# gadA Glutamate decarboxylase alpha, Escherichia coli

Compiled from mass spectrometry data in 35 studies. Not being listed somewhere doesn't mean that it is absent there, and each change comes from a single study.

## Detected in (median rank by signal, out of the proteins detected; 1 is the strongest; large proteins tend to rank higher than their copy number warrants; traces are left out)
- biofilm; #47 of 2400 (1 study)
- cultured cells (Escherichia coli with Eggerthella lenta); #99 of 1300 (1 study)
- cultured cells; #190 of 1900 (29 studies, middle half 34 to 620)

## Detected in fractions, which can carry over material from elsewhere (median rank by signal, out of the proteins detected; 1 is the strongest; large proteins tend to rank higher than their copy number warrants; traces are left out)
- cultured cells, Tris-soluble fraction; #10 of 830 (1 study)
- cultured cells, soluble high molecular weight fraction; #23 of 1800 (1 study)
- cultured cells, OOPS interphase; #120 of 1100 (1 study)
- cultured cells, extracellular vesicles; #100 of 750 (1 study)
- culture medium (Escherichia phage lambda with Escherichia coli); #160 of 1500 (1 study)
- cultured cells, Tris/Triton X-100-soluble fraction; #160 of 820 (1 study)
- cultured cells, 20S particles; #320 of 1100 (1 study)
- cultured cells, protein aggregates; #710 of 2400 (1 study)

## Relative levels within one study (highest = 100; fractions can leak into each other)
- fractions of cultured cells: Tris-soluble fraction 100, Tris/Triton X-100-soluble fraction 20, Tris/SDS-soluble fraction 4

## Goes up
- nanopillar surface NW-850-5 vs smooth titanium control surface, in Escherichia coli K12 cells recovered from titanium discs after 24 h: 2.2x (n=3)
- fur deletion vs wild type, anaerobic growth, in uropathogenic Escherichia coli CFT073 cells grown in MOPS glucose minimal medium: 1.8x (n=3)
- fur ryhB double deletion vs wild type, anaerobic growth, in uropathogenic Escherichia coli CFT073 cells grown in MOPS glucose minimal medium: 1.6x (n=3)
- early stationary phase vs exponential phase, in Escherichia coli K-12 DH5α cells grown in M9LB medium: 4.6x (n=3)
- exponential phase vs lag phase, in OOPS interphase (protein-RNA adducts) from UV-cross-linked Escherichia coli K-12 DH5α cells grown in M9LB medium: 1.7x (n=3)
- early stationary phase vs exponential phase, in OOPS interphase (protein-RNA adducts) from UV-cross-linked Escherichia coli K-12 DH5α cells grown in M9LB medium: 3.2x (n=3)
- RNase digestion vs no RNase, in OOPS interphase (protein-RNA adducts) from UV-cross-linked Escherichia coli cells: 2.3x (n=4)
- nitroxoline-resistant mutant M1 vs wild type, in Escherichia coli ATCC 25922 grown to early stationary phase in Mueller-Hinton broth: 13x (n=4)
- nitroxoline-resistant mutant M7 vs wild type, in Escherichia coli ATCC 25922 grown to early stationary phase in Mueller-Hinton broth: 1.8x (n=4)
- argR deletion vs wild type, both in glucose, in Escherichia coli BW25113 cells grown in M9 minimal medium: 2.4x (n=3)
- argR deletion vs wild type, both in glucose plus L-arginine, in Escherichia coli BW25113 cells grown in M9 minimal medium: 18x (n=3)
- argR deletion vs wild type, both in glucose plus casamino acids, in Escherichia coli BW25113 cells grown in M9 minimal medium: 3.1x (n=3)
- glucose plus casamino acids vs glucose only, wild type, in Escherichia coli BW25113 cells grown in M9 minimal medium: 11x (n=3)
- glucose plus casamino acids vs glucose only, argR deletion, in Escherichia coli BW25113 cells grown in M9 minimal medium: 15x (n=3)
- 0.05 mM IPTG vs no IPTG, phaB plasmid, in engineered E. coli strain MX203 cultures: 2x (n=3)
- 0.5 mM IPTG vs no IPTG, phaB plasmid, in engineered E. coli strain MX203 cultures: 3.3x (n=3)

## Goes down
- editing-deficient IleRS vs wild-type IleRS, both with clpB deletion and no added amino acid, in Escherichia coli K-12 cells: 2.7x (n=4)
- editing-deficient IleRS vs wild-type IleRS, both with clpB deletion and valine added, in Escherichia coli K-12 cells: 9.8x (n=4)
- editing-deficient IleRS vs wild-type IleRS, both with clpB deletion and norvaline added, in Escherichia coli K-12 cells: 7.5x (n=4)
- valine added vs no addition, editing-deficient IleRS with clpB deletion, in Escherichia coli K-12 cells: 2.6x (n=4); this study has 3 more such comparisons
- aerobic vs anaerobic growth, wild type, in Escherichia coli K-12 MG1655 cells grown in MOPS glucose minimal medium: 4.6x (n=3)
- 90 min outgrowth vs stationary phase (0 min), in Escherichia coli K-12 cells growing in LB: 2.2x (n=2)
- 0.95 mM glyphosate from start (chronic) vs vehicle control, in Escherichia coli K-12 MG1655 cultures in minimal medium: 2.4x (n=3)
- K4M-derived strains (cnFDH) vs K4e parent (psFDH), during mevalonate production, in formatotrophic engineered Escherichia coli strains carrying a mevalonate pathway plasmid, grown on formate and glucose: 11x (n=4)
- K4M* strain vs K4e parental strain, during mevalonate production, in engineered formatotrophic Escherichia coli K4 strains carrying the mevalonate pathway plasmid: 5.7x (n=4)
- evolved K4Me1 vs K4e parental strain, during mevalonate production, in engineered formatotrophic Escherichia coli K4 strains carrying the mevalonate pathway plasmid: 27x (n=4)
- evolved K4Me2 vs K4e parental strain, during mevalonate production, in engineered formatotrophic Escherichia coli K4 strains carrying the mevalonate pathway plasmid: 14x (n=4)
- K4M* strain vs K4e parental strain, in engineered formatotrophic Escherichia coli K4 strains: 7.2x (n=3); this study has 2 more such comparisons

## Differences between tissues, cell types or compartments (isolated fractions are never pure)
- Tris/Triton X-100-soluble fraction vs Tris-soluble fraction, in Escherichia coli K-12 MG1655 cells grown in LB to early stationary phase: 3x lower (n=3)
- Tris/SDS-soluble fraction vs Tris-soluble fraction, in Escherichia coli K-12 MG1655 cells grown in LB to early stationary phase: 21x lower (n=3)
- outer membrane vesicles vs parent whole bacteria, in Escherichia coli cultured cells: 17x lower (n=3)